== P47921 – Nucleoside diphosphate kinase, Solanum lycopersicum ==

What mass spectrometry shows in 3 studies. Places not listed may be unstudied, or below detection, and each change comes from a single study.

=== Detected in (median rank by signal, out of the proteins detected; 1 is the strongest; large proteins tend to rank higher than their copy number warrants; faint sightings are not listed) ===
  leaf	no. 370 of 2100 (1 study)

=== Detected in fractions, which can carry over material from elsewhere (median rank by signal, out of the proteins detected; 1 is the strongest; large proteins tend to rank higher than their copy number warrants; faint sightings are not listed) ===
  phloem exudate	no. 50 of 1900 (1 study)
  leaf, apoplast	no. 150 of 520 (1 study)